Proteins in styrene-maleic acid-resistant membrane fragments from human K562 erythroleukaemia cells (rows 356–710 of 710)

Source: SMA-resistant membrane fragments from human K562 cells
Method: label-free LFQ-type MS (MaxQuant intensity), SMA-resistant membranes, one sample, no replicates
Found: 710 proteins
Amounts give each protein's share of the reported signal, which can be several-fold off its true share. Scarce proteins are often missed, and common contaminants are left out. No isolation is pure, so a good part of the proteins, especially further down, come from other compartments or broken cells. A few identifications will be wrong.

rank	gene	protein_name	amount (ppm)	known_location
356	PSMA3	Proteasome subunit alpha type-3	200	cytoplasm and nucleus
357	TUBB8	Tubulin beta-8 chain	200	cytoplasm and cytoskeleton
358	XRCC5	X-ray repair cross-complementing protein 5	200	nucleus and nucleolus
359	SNRPD2	Small nuclear ribonucleoprotein Sm D2	190	cytoplasm and cytosol
360	SRSF6	Serine/arginine-rich splicing factor 6	190	nucleus
361	NRAS	GTPase NRas	190	cell membrane and Golgi
362	YBX3	Y-box-binding protein 3	190	cytoplasm and nucleus
363	MYH16	Putative uncharacterized protein MYH16	190	
364	EIF4A1	Eukaryotic initiation factor 4A-I	190	cytoplasm and perinuclear region
365	NDUFS6	NADH dehydrogenase [ubiquinone] iron-sulfur protein 6, mitochondrial	190	mitochondrion
366	DDOST	Dolichyl-diphosphooligosaccharide--protein glycosyltransferase 48 kDa subunit	190	endoplasmic reticulum
367	CNBP	CCHC-type zinc finger nucleic acid binding protein	190	nucleus and cytoplasm
368	PSMA2	Proteasome subunit alpha type-2	180	cytoplasm and nucleus
369	BLVRB	Flavin reductase (NADPH)	180	cytoplasm
370	PCBP2	Poly(rC)-binding protein 2	180	nucleus and cytoplasm
371	EPS8	Epidermal growth factor receptor kinase substrate 8	180	cytoplasm and cell cortex
372	VAPA	Vesicle-associated membrane protein-associated protein A	180	endoplasmic reticulum and cell membrane
373	SSRP1	FACT complex subunit SSRP1	180	nucleus and nucleolus
374	ASAH1	Acid ceramidase	180	lysosome and secreted
375	PDIA6	Protein disulfide-isomerase A6	180	endoplasmic reticulum and cell membrane
376	GGH	Gamma-glutamyl hydrolase	180	secreted and extracellular space
377	SLC1A5	Neutral amino acid transporter B(0)	170	cell membrane and melanosome
378	RAB1B/RAB1C	Ras-related protein Rab-1B	170	cytoplasm and membrane
379	PSMA5	Proteasome subunit alpha type-5	170	cytoplasm and nucleus
380	H2BC21/H2BC3/H2BC17/…	Histone H2B type 2-E	170	nucleus and chromosome
381	CYCS	Cytochrome c	170	mitochondrion
382	RPL17	Large ribosomal subunit protein uL22	170	cytoplasm
383	VCL	Vinculin	170	cell membrane and cell junction
384	RPS17	Small ribosomal subunit protein eS17	170	cytoplasm and nucleus
385	ACTB	Actin, cytoplasmic 1	160	cytoplasm and cytoskeleton
386	SFXN1	Sideroflexin-1	160	mitochondrion
387	CDC42	Cell division control protein 42 homolog	160	cell membrane and cytoplasm
388	RPL8	Large ribosomal subunit protein uL2	160	cytoplasm
389	STIP1	Stress-induced-phosphoprotein 1	160	cytoplasm and nucleus
390	CCT2	T-complex protein 1 subunit beta	160	cytoplasm
391	PIGR	Polymeric immunoglobulin receptor	160	cell membrane and secreted
392	SLC25A11	Mitochondrial 2-oxoglutarate/malate carrier protein	160	mitochondrion
393	RPL19	Large ribosomal subunit protein eL19	160	cytoplasm
394	BSG	Basigin	160	melanosome and cell membrane
395	RPS20	Small ribosomal subunit protein uS10	160	cytoplasm
396	NDUFV2	NADH dehydrogenase [ubiquinone] flavoprotein 2, mitochondrial	160	mitochondrion
397	MT-ND4	NADH-ubiquinone oxidoreductase chain 4	150	mitochondrion
398	FSCN1	Fascin	150	cytoplasm and cytosol
399	PSMC2	26S proteasome regulatory subunit 7	150	cytoplasm
400	NONO	Non-POU domain-containing octamer-binding protein	150	nucleus and nucleolus
401	STK38	Serine/threonine-protein kinase 38	150	nucleus and cytoplasm
402	CCT6A	T-complex protein 1 subunit zeta	150	cytoplasm
403	RPL9	Large ribosomal subunit protein uL6	150	cytoplasm
404	TMEM245	Transmembrane protein 245	150	membrane
405	EIF4B	Eukaryotic translation initiation factor 4B	150	
406	CAPZA1	F-actin-capping protein subunit alpha-1	150	cytoplasm and cytoskeleton
407	RPL10A	Large ribosomal subunit protein uL1	150	cytoplasm
408	COL6A2	Collagen alpha-2(VI) chain	150	secreted and extracellular space
409	PSMD7	26S proteasome non-ATPase regulatory subunit 7	150	
410	TMEM106B	Transmembrane protein 106B	140	late endosome membrane and lysosome
411	SND1	Staphylococcal nuclease domain-containing protein 1	140	cytoplasm and nucleus
412	ARHGDIA	Rho GDP-dissociation inhibitor 1	140	cytoplasm
413	RRBP1	Ribosome-binding protein 1	140	endoplasmic reticulum
414	FAU	Ubiquitin-like FUBI-ribosomal protein eS30 fusion protein	140	cytoplasm and nucleus
415	AP2A1	AP-2 complex subunit alpha-1	140	cell membrane and membrane
416	DHX15	ATP-dependent RNA helicase DHX15	140	nucleus and nucleolus
417	PRDX4	Peroxiredoxin-4	140	cytoplasm and endoplasmic reticulum
418	ITGB1	Integrin beta-1	140	cell membrane and cell projection
419	RBM39	RNA-binding protein 39	130	nucleus
420	RPL26	Large ribosomal subunit protein uL24	130	cytoplasm
421	RPS23	Small ribosomal subunit protein uS12	130	cytoplasm and cytosol
422	CERS2	Ceramide synthase 2	130	endoplasmic reticulum
423	RBMX	RNA-binding motif protein, X chromosome	130	nucleus
424	RSPRY1	RING finger and SPRY domain-containing protein 1	130	secreted
425	ARF1	ADP-ribosylation factor 1	130	Golgi and synapse
426	SUMO2	Small ubiquitin-related modifier 2	130	nucleus and pml body
427	NDUFA11	NADH dehydrogenase [ubiquinone] 1 alpha subcomplex subunit 11	130	mitochondrion
428	EIF2S3/EIF2S3B	Eukaryotic translation initiation factor 2 subunit 3	130	cytoplasm and cytosol
429	B4DE59	cDNA FLJ60424, highly similar to Junction plakoglobin	130	
430	NACA	Nascent polypeptide-associated complex subunit alpha, muscle-specific form	130	cytoplasm and nucleus
431	AHNAK	Neuroblast differentiation-associated protein AHNAK	130	nucleus
432	SCAMP3	Secretory carrier-associated membrane protein 3	130	membrane
433	TLN1	Talin-1	130	cell projection and ruffle membrane
434	H2AX/H2AC1	Histone H2AX	130	nucleus and chromosome
435	DERL2	Derlin-2	120	endoplasmic reticulum
436	RNPS1	RNA-binding protein with serine-rich domain 1	120	nucleus and cytoplasm
437	RPL13A	Large ribosomal subunit protein uL13	120	cytoplasm
438	CRKL	Crk-like protein	120	
439	RACK1	Small ribosomal subunit protein RACK1	120	cell membrane and cytoplasm
440	AHCY	Adenosylhomocysteinase	120	cytoplasm and melanosome
441	PTGES3	Prostaglandin E synthase 3	120	cytoplasm
442	HNRNPDL	Heterogeneous nuclear ribonucleoprotein D-like	120	nucleus and cytoplasm
443	PRH1	Salivary acidic proline-rich phosphoprotein 1/2	120	secreted
444	SCAMP2	Secretory carrier-associated membrane protein 2	120	Golgi and recycling endosome membrane
445	SOD1	Superoxide dismutase [Cu-Zn]	120	cytoplasm and nucleus
446	ST13/ST13P5	Hsc70-interacting protein	120	cytoplasm
447	CPSF6	Cleavage and polyadenylation specificity factor subunit 6	120	nucleus and nucleoplasm
448	MIF	Macrophage migration inhibitory factor	120	secreted and cytoplasm
449	ATP5F1C	ATP synthase F(1) complex subunit gamma, mitochondrial	120	mitochondrion
450	RPL24	Large ribosomal subunit protein eL24	120	cytoplasm
451	HTRA2	Serine protease HTRA2, mitochondrial	110	mitochondrion and endoplasmic reticulum
452	CCNYL1	Cyclin-Y-like protein 1	110	cell membrane
453	PRPF19	Pre-mRNA-processing factor 19	110	nucleus and nucleoplasm
454	SSBP1	Single-stranded DNA-binding protein, mitochondrial	110	mitochondrion
455	RPS6	Small ribosomal subunit protein eS6	110	cytoplasm and nucleus
456	PTMA	Prothymosin alpha	110	nucleus
457	SDHA	Succinate dehydrogenase [ubiquinone] flavoprotein subunit, mitochondrial	110	mitochondrion
458	DAD1	Dolichyl-diphosphooligosaccharide--protein glycosyltransferase subunit DAD1	110	endoplasmic reticulum
459	JPT2	Jupiter microtubule associated homolog 2	110	cytoplasm and nucleus
460	ZG16B	Pancreatic adenocarcinoma up-regulated factor	110	secreted and cytoplasm
461	CCT4	T-complex protein 1 subunit delta	110	cytoplasm and melanosome
462	EPB41	Protein 4.1	110	cytoplasm and cytoskeleton
463	KHDRBS1	KH domain-containing, RNA-binding, signal transduction-associated protein 1	110	nucleus and cytoplasm
464	GAS8	Dynein regulatory complex subunit 4	110	cytoplasm and cytoskeleton
465	SRSF10	Serine/arginine-rich splicing factor 10	100	nucleus and cytoplasm
466	NDUFA2	NADH dehydrogenase [ubiquinone] 1 alpha subcomplex subunit 2	100	mitochondrion
467	ATP5PB	ATP synthase peripheral stalk subunit b, mitochondrial	100	mitochondrion
468	HACD3	Very-long-chain (3R)-3-hydroxyacyl-CoA dehydratase 3	100	endoplasmic reticulum
469	NDUFB6	NADH dehydrogenase [ubiquinone] 1 beta subcomplex subunit 6	100	mitochondrion
470	RPL22	Large ribosomal subunit protein eL22	100	cytoplasm
471	ATP5ME	ATP synthase F(0) complex subunit e, mitochondrial	100	mitochondrion
472	RPS18	Small ribosomal subunit protein uS13	100	cytoplasm
473	PSMB2	Proteasome subunit beta type-2	100	cytoplasm and nucleus
474	TARS1	Threonine--tRNA ligase 1, cytoplasmic	100	cytoplasm
475	SORBS3	Vinexin	100	cell junction and cytoplasm
476	UQCRFS1/UQCRFS1P1	Cytochrome b-c1 complex subunit Rieske, mitochondrial	100	mitochondrion
477	ARPC4	Actin-related protein 2/3 complex subunit 4	100	cytoplasm and cytoskeleton
478	RPL23	Large ribosomal subunit protein uL14	100	cytoplasm
479	LUM	Lumican	99	secreted and extracellular space
480	TIMM50	Mitochondrial import inner membrane translocase subunit TIM50	97	mitochondrion and nucleus
481	CCNY	Cyclin-Y	96	cell membrane and nucleus
482	HMGB2	High mobility group protein B2	96	nucleus and chromosome
483	TMUB1	Transmembrane and ubiquitin-like domain-containing protein 1	96	membrane and postsynaptic cell membrane
484	ANP32B	Acidic leucine-rich nuclear phosphoprotein 32 family member B	95	nucleus and cytoplasm
485	KMT2C	Histone-lysine N-methyltransferase 2C	94	nucleus
486	SLC2A1	Solute carrier family 2, facilitated glucose transporter member 1	93	cell membrane and melanosome
487	NAP1L1	Nucleosome assembly protein 1-like 1	92	nucleus and melanosome
488	LYPLA1	Acyl-protein thioesterase 1	92	cytoplasm and cell membrane
489	HSPA4	Heat shock 70 kDa protein 4	92	cytoplasm
490	DDX50	ATP-dependent RNA helicase DDX50	90	nucleus and nucleolus
491	MLEC	Malectin	90	endoplasmic reticulum
492	GSN	Gelsolin	90	cytoplasm and cytoskeleton
493	RPS19	Small ribosomal subunit protein eS19	89	cytoplasm and nucleus
494	PDCD6IP	Programmed cell death 6-interacting protein	88	cytoplasm and cytosol
495	DKC1	H/ACA ribonucleoprotein complex subunit DKC1	88	nucleus and nucleolus
496	MCU	Calcium uniporter protein, mitochondrial	87	mitochondrion
497	MCM5	DNA replication licensing factor MCM5	86	nucleus and chromosome
498	SRRT	Serrate RNA effector molecule homolog	85	nucleus and nucleoplasm
499	IQGAP1	Ras GTPase-activating-like protein IQGAP1	85	cell membrane and nucleus
500	WASHC2C	WASH complex subunit 2C	84	early endosome membrane and cell membrane
501	BGN	Biglycan	84	secreted and extracellular space
502	RBM14	RNA-binding protein 14	83	nucleus and nucleolus
503	CLU	Clusterin	83	secreted and cytoplasm
504	GLRX	Glutaredoxin-1	82	cytoplasm
505	SURF4	Surfeit locus protein 4	82	endoplasmic reticulum and Golgi
506	PYCR1	Pyrroline-5-carboxylate reductase 1, mitochondrial	81	mitochondrion
507	ULBP3	UL16-binding protein 3	80	cell membrane
508	RPS15A	Small ribosomal subunit protein uS8	80	cytoplasm and nucleus
509	NDUFAB1	Acyl carrier protein, mitochondrial	80	mitochondrion
510	PABPN1	Polyadenylate-binding protein 2	80	nucleus and cytoplasm
511	CREG1	Protein CREG1	79	secreted
512	RPS21	Small ribosomal subunit protein eS21	79	cytoplasm and cytosol
513	MELTF	Melanotransferrin	79	cell membrane
514	PYCR2	Pyrroline-5-carboxylate reductase 2	78	cytoplasm and mitochondrion
515	RPL15	Large ribosomal subunit protein eL15	77	cytoplasm
516	VAMP7	Vesicle-associated membrane protein 7	77	cytoplasmic vesicle and secretory vesicle membrane
517	OSBPL8	Oxysterol-binding protein-related protein 8	77	endoplasmic reticulum and nucleus
518	TOP1	DNA topoisomerase 1	76	nucleus and nucleolus
519	SSB	Lupus La protein	76	nucleus
520	HSD17B10	3-hydroxyacyl-CoA dehydrogenase type-2	75	mitochondrion
521	CAPN1	Calpain-1 catalytic subunit	75	cytoplasm and cell membrane
522	MCM3	DNA replication licensing factor MCM3	73	nucleus and chromosome
523	ACLY	ATP-citrate synthase	73	cytoplasm and cytosol
524	RAB27A	Ras-related protein Rab-27A	73	membrane and melanosome
525	TMEM43	Transmembrane protein 43	73	endoplasmic reticulum and nucleus
526	CYC1	Cytochrome c1, heme protein, mitochondrial	72	mitochondrion
527	H2AC21	Histone H2A type 2-B	72	nucleus and chromosome
528	MTX2	Metaxin-2	71	mitochondrion
529	COPA	Coatomer subunit alpha	71	cytoplasm and Golgi
530	MYH10	Myosin-10	69	cell projection and lamellipodium
531	GK/GK3	Glycerol kinase	69	mitochondrion and nucleus
532	TMPO	Lamina-associated polypeptide 2, isoform alpha	68	nucleus and chromosome
533	BRD4	Bromodomain-containing protein 4	68	nucleus and chromosome
534	DEK	Protein DEK	67	nucleus
535	PSMA1	Proteasome subunit alpha type-1	67	cytoplasm and nucleus
536	BCLAF1	Bcl-2-associated transcription factor 1	66	cytoplasm and nucleus
537	STMN2	Stathmin-2	66	cytoplasm and perinuclear region
538	HEXB	Beta-hexosaminidase subunit beta	65	lysosome and cytoplasmic vesicle
539	RANBP1	Ran-specific GTPase-activating protein	65	
540	LONP1	Lon protease homolog, mitochondrial	65	mitochondrion
541	MCM7	DNA replication licensing factor MCM7	65	nucleus and chromosome
542	ANP32A	Acidic leucine-rich nuclear phosphoprotein 32 family member A	64	nucleus and cytoplasm
543	CST4	Cystatin-S	64	secreted
544	RAB11B/RAB11A	Ras-related protein Rab-11B	64	recycling endosome membrane and cytoplasmic vesicle
545	SFN	14-3-3 protein sigma	63	cytoplasm and nucleus
546	SERPINB7	Serpin B7	63	cytoplasm
547	APOD	Apolipoprotein D	62	secreted
548	SCAMP1	Secretory carrier-associated membrane protein 1	62	Golgi and recycling endosome membrane
549	CS	Citrate synthase, mitochondrial	62	mitochondrion
550	PSMD3	26S proteasome non-ATPase regulatory subunit 3	62	
551	RTN4RL2	Reticulon-4 receptor-like 2	61	cell membrane and membrane raft
552	SSR4	Translocon-associated protein subunit delta	61	endoplasmic reticulum
553	MASTL	Serine/threonine-protein kinase greatwall	61	cytoplasm and cytoskeleton
554	VAT1	Synaptic vesicle membrane protein VAT-1 homolog	61	cytoplasm and mitochondrion
555	DARS1	Aspartate--tRNA ligase, cytoplasmic	60	cytoplasm and cytosol
556	KDELR1	ER lumen protein-retaining receptor 1	60	Golgi and cytoplasmic vesicle
557	SNRNP48	U11/U12 small nuclear ribonucleoprotein 48 kDa protein	59	nucleus
558	IARS1	Isoleucine--tRNA ligase, cytoplasmic	59	cytoplasm and cytosol
559	RMND1	Required for meiotic nuclear division protein 1 homolog	58	mitochondrion
560	LAMC1	Laminin subunit gamma-1	58	secreted and extracellular space
561	YOD1	Ubiquitin thioesterase OTU1	58	cytoplasm
562	ATP5IF1	ATPase inhibitor, mitochondrial	58	mitochondrion
563	HADHA	Trifunctional enzyme subunit alpha, mitochondrial	58	mitochondrion
564	CHERP	Calcium homeostasis endoplasmic reticulum protein	57	cytoplasm and perinuclear region
565	DLAT	Dihydrolipoyllysine-residue acetyltransferase component of pyruvate dehydrogenase complex, mitochondrial	57	mitochondrion
566	CCAR1	Cell division cycle and apoptosis regulator protein 1	57	cytoplasm and perinuclear region
567	DRG1	Developmentally-regulated GTP-binding protein 1	57	nucleus and cytoplasm
568	RAC2	Ras-related C3 botulinum toxin substrate 2	56	cytoplasm
569	EIF5B	Eukaryotic translation initiation factor 5B	56	cytoplasm
570	SDR9C7	Short-chain dehydrogenase/reductase family 9C member 7	56	cytoplasm
571	PSMG1	Proteasome assembly chaperone 1	55	cytoplasm and endoplasmic reticulum
572	AQP1	Aquaporin-1	55	cell membrane
573	SERPINB2	Plasminogen activator inhibitor 2	55	cytoplasm and secreted
574	TRAP1	Heat shock protein 75 kDa, mitochondrial	55	mitochondrion
575	TMEM109	Voltage-gated monoatomic cation channel TMEM109	54	nucleus and endoplasmic reticulum
576	PBDC1	Protein PBDC1	54	
577	TMEM135	Transmembrane protein 135	54	mitochondrion and peroxisome
578	DUT	Deoxyuridine 5'-triphosphate nucleotidohydrolase, mitochondrial	54	nucleus and mitochondrion
579	SUPT16H	FACT complex subunit SPT16	53	nucleus and chromosome
580	RPS16	Small ribosomal subunit protein uS9	53	cytoplasm and nucleus
581	ESYT1	Extended synaptotagmin-1	53	endoplasmic reticulum and cell membrane
582	CBX5	Chromobox protein homolog 5	52	nucleus and chromosome
583	RCC1	Regulator of chromosome condensation	51	nucleus and chromosome
584	RAB10	Ras-related protein Rab-10	51	cytoplasmic vesicle membrane and Golgi
585	EIF3E	Eukaryotic translation initiation factor 3 subunit E	51	
586	CORO7-PAM16	Coronin	50	
587	PRB3	Basic salivary proline-rich protein 3	50	secreted
588	PRPF40A	Pre-mRNA-processing factor 40 homolog A	49	nucleus
589	TECR	Very-long-chain enoyl-CoA reductase	49	endoplasmic reticulum
590	IGF2BP1	Insulin-like growth factor 2 mRNA-binding protein 1	48	nucleus and cytoplasm
591	RAP2A	Ras-related protein Rap-2a	48	midbody and cell projection
592	RUVBL2	RuvB-like 2	48	nucleus and nucleoplasm
593	SLC25A13	Electrogenic aspartate/glutamate antiporter SLC25A13, mitochondrial	47	mitochondrion
594	MTPN	Myotrophin	47	cytoplasm and nucleus
595	PRR4	Proline-rich protein 4	47	secreted
596	RAB2A	Ras-related protein Rab-2A	47	endoplasmic reticulum and melanosome
597	NUCKS1	Nuclear ubiquitous casein and cyclin-dependent kinase substrate 1	47	nucleus and chromosome
598	VAMP8	Vesicle-associated membrane protein 8	47	lysosome and early endosome membrane
599	OXA1L	Mitochondrial inner membrane protein OXA1L	47	mitochondrion
600	EIF2S1	Eukaryotic translation initiation factor 2 subunit 1	47	cytoplasm and stress granule
601	RPL14	Large ribosomal subunit protein eL14	47	
602	AP2B1	AP-2 complex subunit beta	47	cell membrane and membrane
603	RBM8A	RNA-binding protein 8A	46	nucleus and cytoplasm
604	PACSIN3	Protein kinase C and casein kinase substrate in neurons protein 3	46	cytoplasm and cell membrane
605	TMED10	Transmembrane emp24 domain-containing protein 10	46	endoplasmic reticulum and Golgi
606	DNM2	Dynamin-2	46	cytoplasm and cytoskeleton
607	HMGA1	High mobility group protein HMG-I/HMG-Y	45	nucleus and chromosome
608	RPS5	Small ribosomal subunit protein uS7	45	cytoplasm and nucleus
609	IL37	Interleukin-37	45	cytoplasm and cytosol
610	ERP29	Endoplasmic reticulum resident protein 29	45	endoplasmic reticulum and melanosome
611	SNRPG/SNRPGP15	Small nuclear ribonucleoprotein G	45	cytoplasm and cytosol
612	CAD	Multifunctional protein CAD	44	cytoplasm and nucleus
613	TCP1	T-complex protein 1 subunit alpha	44	cytoplasm and cytosol
614	RPS26/RPS26P11	Small ribosomal subunit protein eS26	44	cytoplasm and cytosol
615	SSR1	Translocon-associated protein subunit alpha	44	endoplasmic reticulum
616	RCC2	Protein RCC2	43	nucleus and nucleolus
617	AIMP1	Aminoacyl tRNA synthase complex-interacting multifunctional protein 1	43	nucleus and cytoplasm
618	FECH	Ferrochelatase, mitochondrial	42	mitochondrion
619	TUBA4A	Tubulin alpha-4A chain	42	cytoplasm and cytoskeleton
620	DDX21	Nucleolar RNA helicase 2	42	nucleus and nucleolus
621	SERINC1	Serine incorporator 1	41	endoplasmic reticulum
622	LRRC59	Leucine-rich repeat-containing protein 59	41	microsome membrane and endoplasmic reticulum
623	SCARB2	Lysosome membrane protein 2	40	lysosome
624	SEC13	Protein SEC13 homolog	38	cytoplasmic vesicle and copii-coated vesicle membrane
625	S100P	Protein S100-P	38	nucleus and cytoplasm
626	SON	Protein SON	38	nucleus
627	PEA15	Astrocytic phosphoprotein PEA-15	38	cytoplasm
628	SLC25A10	Mitochondrial dicarboxylate carrier	38	mitochondrion
629	APEX1	DNA repair nuclease/redox regulator APEX1	38	nucleus and nucleolus
630	EMD	Emerin	37	nucleus
631	RAB21	Ras-related protein Rab-21	37	endoplasmic reticulum and Golgi
632	Q5K634	SCCA2/SCCA1 fusion protein isoform 1	37	
633	DPEP2	Dipeptidase 2	36	membrane
634	MUC5B	Mucin-5B	36	secreted
635	CROCC	Rootletin	36	cytoplasm and cytoskeleton
636	RAC1	Ras-related C3 botulinum toxin substrate 1	36	cell membrane and melanosome
637	NUDC	Nuclear migration protein nudC	36	cytoplasm and cytoskeleton
638	CILP2	Cartilage intermediate layer protein 2	35	secreted and extracellular space
639	NPM3	Nucleoplasmin-3	35	nucleus and nucleolus
640	TSPO	Translocator protein	35	mitochondrion
641	SFXN3	Sideroflexin-3	35	mitochondrion
642	STT3A	Dolichyl-diphosphooligosaccharide--protein glycosyltransferase subunit STT3A	34	endoplasmic reticulum
643	UBAP2L	Ubiquitin-associated protein 2-like	34	nucleus and chromosome
644	MYH7	Myosin-7	34	cytoplasm and myofibril
645	SNRPC	U1 small nuclear ribonucleoprotein C	34	nucleus
646	EIF2S2	Eukaryotic translation initiation factor 2 subunit 2	33	cytoplasm and cytosol
647	GSPT2	Eukaryotic peptide chain release factor GTP-binding subunit ERF3B	33	cytoplasm
648	VPS35	Vacuolar protein sorting-associated protein 35	33	cytoplasm and membrane
649	COL1A2	Collagen alpha-2(I) chain	33	secreted and extracellular space
650	ACP1	Low molecular weight phosphotyrosine protein phosphatase	32	cytoplasm
651	ACSF3	Malonate--CoA ligase ACSF3, mitochondrial	32	mitochondrion
652	TRMT2B	tRNA (uracil-5-)-methyltransferase homolog B	32	mitochondrion
653	CACNA2D2	Voltage-dependent calcium channel subunit alpha-2/delta-2	32	membrane
654	ECH1	Delta(3,5)-Delta(2,4)-dienoyl-CoA isomerase, mitochondrial	32	mitochondrion and peroxisome
655	TMX1	Thioredoxin-related transmembrane protein 1	32	endoplasmic reticulum and mitochondrion
656	TMED9	Transmembrane emp24 domain-containing protein 9	32	endoplasmic reticulum and Golgi
657	SARS1	Serine--tRNA ligase, cytoplasmic	31	cytoplasm and nucleus
658	MT-ND5	NADH-ubiquinone oxidoreductase chain 5	31	mitochondrion
659	OLA1	Obg-like ATPase 1	31	cytoplasm and nucleus
660	AMY1A/AMY1C/AMY1B/…	Alpha-amylase 1A	31	secreted
661	EMC1	ER membrane protein complex subunit 1	31	endoplasmic reticulum
662	YES1	Tyrosine-protein kinase Yes	31	cell membrane and cytoplasm
663	PCYOX1	Prenylcysteine oxidase 1	31	lysosome
664	FH	Fumarate hydratase, mitochondrial	30	mitochondrion and cytoplasm
665	ZMPSTE24	CAAX prenyl protease 1 homolog	30	endoplasmic reticulum and nucleus
666	TPR	Nucleoprotein TPR	30	nucleus and nuclear pore complex
667	GBA1	Lysosomal acid glucosylceramidase	29	lysosome
668	HSD17B12	Very-long-chain 3-oxoacyl-CoA reductase	29	endoplasmic reticulum
669	EEF1E1	Eukaryotic translation elongation factor 1 epsilon-1	28	cytoplasm and cytosol
670	SF3B3	Splicing factor 3B subunit 3	28	nucleus
671	PPP1CA	Serine/threonine-protein phosphatase PP1-alpha catalytic subunit	28	cytoplasm and nucleus
672	VPS26A	Vacuolar protein sorting-associated protein 26A	27	cytoplasm and endosome membrane
673	ATP2A2	Sarcoplasmic/endoplasmic reticulum calcium ATPase 2	27	endoplasmic reticulum and sarcoplasmic reticulum membrane
674	PRCP	Lysosomal Pro-X carboxypeptidase	27	lysosome
675	ANXA7	Annexin A7	27	
676	DLD	Dihydrolipoyl dehydrogenase, mitochondrial	27	mitochondrion and nucleus
677	YWHAG	14-3-3 protein gamma	27	cytoplasm and cytosol
678	PRMT5	Protein arginine N-methyltransferase 5	26	cytoplasm and nucleus
679	LUC7L2	Putative RNA-binding protein Luc7-like 2	26	nucleus and nucleoplasm
680	DAZAP1	DAZ-associated protein 1	26	cytoplasm and nucleus
681	KRT18	Keratin, type I cytoskeletal 18	26	nucleus and cytoplasm
682	HDAC1	Histone deacetylase 1	26	nucleus
683	CISD1	CDGSH iron-sulfur domain-containing protein 1	26	mitochondrion
684	ZYX	Zyxin	26	cytoplasm and cytoskeleton
685	ETFB	Electron transfer flavoprotein subunit beta	25	mitochondrion
686	NOLC1	Nucleolar and coiled-body phosphoprotein 1	25	nucleus and nucleolus
687	B3KN06	Coronin	25	
688	SRSF11	Serine/arginine-rich splicing factor 11	25	nucleus
689	LMAN2	Vesicular integral-membrane protein VIP36	25	endoplasmic reticulum and Golgi
690	SMC2	Structural maintenance of chromosomes protein 2	25	nucleus and cytoplasm
691	RAB5C	Ras-related protein Rab-5C	24	cell membrane and early endosome membrane
692	IGF2R	Cation-independent mannose-6-phosphate receptor	24	Golgi and endosome membrane
693	ATP5MF-PTCD1	Pentatricopeptide repeat-containing protein 1, mitochondrial	24	
694	HDGFL2	Hepatoma-derived growth factor-related protein 2	24	nucleus and cytoplasm
695	A2ML1	Alpha-2-macroglobulin-like protein 1	24	secreted
696	RPL30	Large ribosomal subunit protein eL30	24	cytoplasm
697	ALOXE3	Hydroperoxide isomerase ALOXE3	23	cytoplasm
698	RDX	Radixin	23	cell membrane and cytoplasm
699	DDX46	Probable ATP-dependent RNA helicase DDX46	23	
700	RPL36	Large ribosomal subunit protein eL36	23	cytoplasm and cytosol
701	SRP9	Signal recognition particle 9 kDa protein	22	cytoplasm
702	TOR1AIP1	Torsin-1A-interacting protein 1	21	
703	MGST3	Glutathione S-transferase 3, mitochondrial	21	mitochondrion
704	GART	Trifunctional purine biosynthetic protein adenosine-3	21	
705	PPIG	Peptidyl-prolyl cis-trans isomerase G	20	nucleus
706	MAIP1	m-AAA protease-interacting protein 1, mitochondrial	19	mitochondrion
707	LARS1	Leucine--tRNA ligase, cytoplasmic	19	cytoplasm
708	METAP2	Methionine aminopeptidase 2	18	cytoplasm
709	HDAC2	Histone deacetylase 2	18	nucleus and cytoplasm
710	NUDT5	ADP-sugar pyrophosphatase	16	nucleus